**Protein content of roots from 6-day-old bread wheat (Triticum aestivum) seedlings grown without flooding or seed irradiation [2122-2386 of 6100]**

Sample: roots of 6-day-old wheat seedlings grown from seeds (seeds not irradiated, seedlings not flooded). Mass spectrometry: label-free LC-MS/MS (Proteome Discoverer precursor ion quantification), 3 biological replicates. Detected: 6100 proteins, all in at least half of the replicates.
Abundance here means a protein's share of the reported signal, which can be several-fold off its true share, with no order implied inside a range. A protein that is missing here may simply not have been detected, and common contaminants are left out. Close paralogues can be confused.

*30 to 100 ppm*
* PX domain-containing protein (A0A3B5ZV97)
* C2 domain-containing protein (A0A3B6B8G9)
* V-type proton ATPase subunit H (A0A3B6C3X9)
* MHD domain-containing protein (A0A3B6D9C9)
* PALP domain-containing protein (A0A3B6FNB6)
* Serine/threonine-protein phosphatase (A0A3B6IU72)
* Sec3-PIP2_bind domain-containing protein (A0A3B6JGA4)
* LysM domain-containing protein (A0A3B6KRD0)
* DUF3700 domain-containing protein (A0A3B6LJD4)
* Heat shock factor binding protein (A0A3B6LLR1)
* Copper transporter (A0A3B6LM87)
* Tr-type G domain-containing protein (A0A3B6LRA0)
* Glycosyltransferase (A0A3B6NJV1)
* 4-coumarate--CoA ligase (A0A3B6NK32)
* Enhancer of mRNA-decapping protein 4 WD40 repeat region domain-containing protein (A0A3B6NRK4)
* Dynamin GTPase (A0A3B6NU76)
* Mitochondrial ATP synthase (A0A3B6PG16)
* Citrate synthase (A0A3B6PJY2)
* Microtubule-associated protein MAP65-1a (A0A3B6RDH4)
* RRM domain-containing protein (A0A3B6TMF0)
* Uncharacterized protein (A0A3B6TN53)
* Aspergillus nuclease S(1) (A0A481S229)
* Phospho-2-dehydro-3-deoxyheptonate aldolase (CAMPLR22A2D_LOCUS1520)
* Exportin-T (CAMPLR22A2D_LOCUS1605)
* Genome assembly, chromosome: II (CAMPLR22A2D_LOCUS2805)
* Genome assembly, chromosome: II (CAMPLR22A2D_LOCUS4330)
* Genome assembly, chromosome: II (CAMPLR22A2D_LOCUS4741)
* Genome assembly, chromosome: II (CAMPLR22A2D_LOCUS648)
* Catalase (CATA)
* Eukaryotic translation initiation factor 4E-1 (eIF4E)
* Fasciclin-like protein FLA10 (LOC100037573)
* Fasciclin-like protein FLA27 (LOC100037586)
* ABC-type xenobiotic transporter (LOC100037605)
* Subtilisin-like protease (LOC100192160)
* Peroxidase (LOC100415852)
* Phosphoinositide phospholipase C (LOC100682454)
* Dihydrolipoyl dehydrogenase (LOC123038214)
* Peroxidase (LOC123042908)
* Uncharacterized protein (LOC123044111)
* Beta-ketoacyl-[acyl-carrier-protein] synthase I (LOC123044212)
* Helicase ATP-binding domain-containing protein (LOC123044827)
* Ribosomal protein L13a (LOC123045117)
* SAM domain-containing protein (LOC123045370)
* Chloride channel protein (LOC123045549)
* Mitochondrial phosphate transporter (LOC123045602)
* Small ribosomal subunit protein mS29 (LOC123046143)
* AAA domain-containing protein (LOC123046277)
* Bet_v_1 domain-containing protein (LOC123046454)
* SIT4 phosphatase-associated family protein (LOC123046746)
* Bifunctional dihydrofolate reductase-thymidylate synthase (LOC123047147)
* RNA helicase (LOC123048125)
* Sulfotransferase (LOC123048366)
* L-ascorbate peroxidase (LOC123048498)
* DUF1618 domain-containing protein (LOC123051025)
* Chitinase (LOC123051355)
* PLAT domain-containing protein (LOC123058062)
* Aldo_ket_red domain-containing protein (LOC123058749)
* CXXC motif containing zinc binding protein (LOC123061338)
* Acylaminoacyl-peptidase (LOC123061550)
* Cytidine deaminase (LOC123061734)
* cellulose synthase (UDP-forming) (LOC123062060)
* Triose-phosphate isomerase (LOC123062549)
* O-methyltransferase domain-containing protein (LOC123063009)
* Glutathione transferase (LOC123063260)
* Delta(3)-Delta(2)-enoyl-CoA isomerase (LOC123064030)
* DNA gyrase subunit B (LOC123069658)
* Glutamate decarboxylase (LOC123075872)
* UBC core domain-containing protein (LOC123076869)
* Glutathione hydrolase (LOC123077170)
* Non-specific serine/threonine protein kinase (LOC123077465)
* Glutaminyl-tRNA synthetase (LOC123077474)
* Carboxypeptidase (LOC123077664)
* Large ribosomal subunit protein uL3m (LOC123078023)
* Peroxidase (LOC123078101)
* 3'-5' exonuclease domain-containing protein (LOC123078409)
* Non-specific serine/threonine protein kinase (LOC123079114)
* Delta-1-pyrroline-5-carboxylate synthase (LOC123079750)
* Thioredoxin domain-containing protein (LOC123080068)
* RRM domain-containing protein (LOC123080264)
* Exocyst subunit Exo70 family protein (LOC123080309)
* Uncharacterized protein (LOC123080349)
* Orotate phosphoribosyltransferase (LOC123080737)
* NAD(P)H dehydrogenase (quinone) (LOC123080749)
* Peroxidase (LOC123080888)
* PUA domain-containing protein (LOC123080952)
* Filament-like plant protein 4 (LOC123085171)
* tRNA (guanine(26)-N(2))-dimethyltransferase (LOC123085438)
* Uncharacterized protein (LOC123085628)
* EF-hand domain-containing protein (LOC123086373)
* Glycinamide ribonucleotide synthetase (LOC123088148)
* Nicotiana lesion-inducing like (LOC123088155)
* F1F0-ATPase inhibitor protein (LOC123090514)
* Uncharacterized protein (LOC123090560)
* Glutathione S-transferase 3, mitochondrial (LOC123090838)
* Alcohol dehydrogenase ADH1D (LOC123091374)
* DUF7906 domain-containing protein (LOC123092351)
* RRM domain-containing protein (LOC123092575)
* DUF7705 domain-containing protein (LOC123092922)
* Uncharacterized protein (LOC123093166)
* Fe2OG dioxygenase domain-containing protein (LOC123093679)
* Peptidase C14 caspase domain-containing protein (LOC123094003)
* 4HBT domain-containing protein (LOC123094283)
* UDP-glucose 6-dehydrogenase (LOC123094483)
* VOC domain-containing protein (LOC123094953)
* FAD_binding_3 domain-containing protein (LOC123095162)
* Target of Myb protein 1 (LOC123096312)
* Inositol-1-monophosphatase (LOC123097129)
* Phosphopyruvate hydratase (LOC123097957)
* Imidazole glycerol phosphate synthase hisHF (LOC123098015)
* CTLH domain-containing protein (LOC123098136)
* PCI domain-containing protein (LOC123098420)
* glutathione transferase (LOC123098663)
* Pseudouridine-5'-phosphate glycosidase (LOC123098675)
* Uncharacterized protein (LOC123098847)
* Glutathione transferase (LOC123098903)
* Stem 28 kDa glycoprotein (LOC123099098)
* Tubulin beta chain (LOC123099112)
* Coatomer subunit alpha (LOC123099147)
* Hcy-binding domain-containing protein (LOC123102264)
* Protein kinase domain-containing protein (LOC123102326)
* Importin N-terminal domain-containing protein (LOC123102467)
* Signal recognition particle subunit SRP68 (LOC123103008)
* Uncharacterized protein (LOC123103311)
* Uncharacterized protein (LOC123103848)
* DAO domain-containing protein (LOC123104245)
* HpcH_HpaI domain-containing protein (LOC123104496)
* Sulfate adenylyltransferase (LOC123104987)
* Glucan endo-1,3-beta-D-glucosidase (LOC123105354)
* Glycosyltransferase (LOC123105374)
* Protein kinase domain-containing protein (LOC123105824)
* Small nuclear ribonucleoprotein Sm D3 (LOC123106193)
* DOMON domain-containing protein (LOC123107311)
* zf-Tim10_DDP domain-containing protein (LOC123110688)
* Trafficking protein particle complex II-specific subunit 130 homolog (LOC123110796)
* Metalloenzyme domain-containing protein (LOC123110824)
* Gfo/Idh/MocA-like oxidoreductase N-terminal domain-containing protein (LOC123111611)
* 4-hydroxy-tetrahydrodipicolinate reductase (LOC123112068)
* Cellulose synthase (LOC123112076)
* Formyltetrahydrofolate synthetase (LOC123112155)
* CN hydrolase domain-containing protein (LOC123112552)
* BIG2 domain-containing protein (LOC123113161)
* Methylenetetrahydrofolate reductase (LOC123113925)
* Electron transfer flavoprotein subunit alpha (LOC123114166)
* VWFA domain-containing protein (LOC123115426)
* Flavin-containing monooxygenase (LOC123116787)
* Uncharacterized protein (LOC123119000)
* UDP-glucose 4,6-dehydratase (LOC123119228)
* TPR_REGION domain-containing protein (LOC123119463)
* non-specific serine/threonine protein kinase (LOC123120003)
* DUF1338 domain-containing protein (LOC123120132)
* Stress-response A/B barrel domain-containing protein (LOC123120230)
* GRAM domain-containing protein (LOC123122148)
* Uncharacterized protein (LOC123122708)
* Prefoldin subunit 4 (LOC123122755)
* CULLIN_2 domain-containing protein (LOC123123113)
* ML domain-containing protein (LOC123123120)
* Deoxyuridine 5'-triphosphate nucleotidohydrolase (LOC123124114)
* Peptidase A1 domain-containing protein (LOC123128217)
* Cupin_5 domain-containing protein (LOC123128264)
* Protein kinase domain-containing protein (LOC123128388)
* Peptidase_M3 domain-containing protein (LOC123129189)
* Uncharacterized protein (LOC123130669)
* Mitochondrial fission 1 protein (LOC123130823)
* Coatomer subunit delta (LOC123131601)
* DUF3456 domain-containing protein (LOC123131776)
* 3-hydroxyacyl-CoA dehydrogenase (LOC123132309)
* 4-hydroxyphenylpyruvate dioxygenase (LOC123132423)
* Fe2OG dioxygenase domain-containing protein (LOC123135208)
* Ubiquitin-like domain-containing protein (LOC123135407)
* Eukaryotic translation initiation factor 3 subunit J (LOC123135849)
* PRA1 family protein (LOC123136843)
* Cyclase (LOC123136844)
* C2 domain-containing protein (LOC123137134)
* Transmembrane 9 superfamily member (LOC123138066)
* Fn3_like domain-containing protein (LOC123138193)
* Mitochondrial phosphate transporter (LOC123138438)
* Seryl-tRNA synthetase (LOC123138463)
* Glutaredoxin-dependent peroxiredoxin (LOC123144269)
* MOB kinase activator-like 1A (LOC123144331)
* CN hydrolase domain-containing protein (LOC123144908)
* CN hydrolase domain-containing protein (LOC123144909)
* 26S proteasome non-ATPase regulatory subunit 5 (LOC123145103)
* Usp domain-containing protein (LOC123145236)
* Rab-GAP TBC domain-containing protein (LOC123145254)
* Dihydrothymine dehydrogenase (LOC123145434)
* Uncharacterized protein (LOC123145836)
* CCT-epsilon (LOC123148006)
* Malate dehydrogenase (LOC123148291)
* Uncharacterized protein (LOC123148418)
* Inositol polyphosphate multikinase (LOC123148742)
* Tryptophan synthase (LOC123149077)
* Component of oligomeric Golgi complex 7 (LOC123149149)
* GDT1 family protein (LOC123149160)
* RRM domain-containing protein (LOC123149485)
* Chitinase (LOC123149767)
* Peptidase_S9 domain-containing protein (LOC123150024)
* TGW-7A (LOC123150810)
* RRM domain-containing protein (LOC123151447)
* Signal recognition particle receptor subunit beta (LOC123151576)
* Peroxidase (LOC123151632)
* Diadenosine tetraphosphate synthetase (LOC123152033)
* DUF679 domain membrane protein 2 (LOC123154071)
* Peroxidase (LOC123157228)
* S5 DRBM domain-containing protein (LOC123157284)
* Aspartic proteinase (LOC123159760)
* Peroxidase (LOC123160760)
* Phospholipase D (LOC123163188)
* Aldo_ket_red domain-containing protein (LOC123163798)
* Sucrose synthase (LOC123164468)
* Phytocyanin domain-containing protein (LOC123165659)
* PfkB domain-containing protein (LOC123165750)
* CREG-like beta-barrel domain-containing protein (LOC123166124)
* Uncharacterized protein (LOC123167633)
* Chitin-binding type-1 domain-containing protein (LOC123167690)
* Tubulin beta chain (LOC123168888)
* AP-1 complex subunit gamma (LOC123169641)
* N-acyl-L-amino-acid amidohydrolase (LOC123170358)
* Golgi apparatus membrane protein TVP23 (LOC123180595)
* Nucleoside diphosphate kinase (LOC123181661)
* Amidophosphoribosyltransferase (LOC123182123)
* Aminotran_1_2 domain-containing protein (LOC123182128)
* Protein-synthesizing GTPase (LOC123182633)
* GFO_IDH_MocA domain-containing protein (LOC123183033)
* CTP synthase (LOC123183317)
* Phytocyanin domain-containing protein (LOC123185166)
* Peroxidase (LOC123186689)
* Ribosomal protein L19 (LOC123187394)
* Nup54 domain-containing protein (LOC123188639)
* Aldo_ket_red domain-containing protein (LOC123188974)
* PKS_ER domain-containing protein (LOC123189004)
* AB hydrolase-1 domain-containing protein (LOC123189146)
* betaine-aldehyde dehydrogenase (LOC123189460)
* Plant intracellular Ras-group-related LRR protein 3 (LOC123189525)
* NADPH--cytochrome P450 reductase (LOC123190722)
* Aspergillus nuclease S(1) (LOC123190737)
* Prenylcys_lyase domain-containing protein (LOC123191158)
* Glycerophosphodiester phosphodiesterase (LOC542827)
* Uncharacterized protein (LOC543044)
* Methylmalonate-semialdehyde dehydrogenase (CoA acylating) (LOC543101)
* Nucleosome assembly protein (LOC543230)
* 1,3-beta-glucan synthase (LOC780612)
* RRM domain-containing protein (LOC780666)
* NADH-ubiquinone oxidoreductase chain 5 (ND5)
* Eukaryotic initiation factor 4A (P41378)
* Phosphomannomutase (PMM-D2)
* Putative cytochrome c oxidase subunit (Q8L808)
* Sucrose transporter 2D (SUT2D)
* VAMP-like protein, putative, expressed (TAA_ctg0464b.00030.1)
* Xyloglucan endotransglucosylase/hydrolase (TaXTH2)
* BAG family molecular chaperone regulator 4 (TRAES_3BF009500010CFD_c1)
* Uncharacterized protein (TRAES_3BF030400110CFD_c1)
* Ribosomal_L7Ae domain-containing protein (TRAES_3BF031500010CFD_c1)
* Alpha-MPP (TRAES_3BF040600050CFD_c1)
* Uncharacterized protein (TRAES_3BF043700170CFD_c1)
* Uncharacterized protein (TRAES_3BF058200030CFD_c1)
* Uncharacterized protein (TRAES_3BF061700060CFD_c1)
* Protein YIP (TRAES_3BF083300020CFD_c1)
* Serine/threonine-protein phosphatase 2A 55 kDa regulatory subunit B (TRAES_3BF087400010CFD_c1)
* Uncharacterized protein (TRAES_3BF093600150CFD_c1)
* PITH domain-containing protein (TRAES_3BF105700010CFD_c1)
* Uncharacterized protein (TRAES_3BF133900010CFD_c1)
* E2 ubiquitin-conjugating enzyme (TRAES_3BF142600040CFD_c1)
* Splicing factor U2af large subunit B (U2AF65B)
* Single-stranded nucleic acid binding protein (whGRP-1)
* WIN2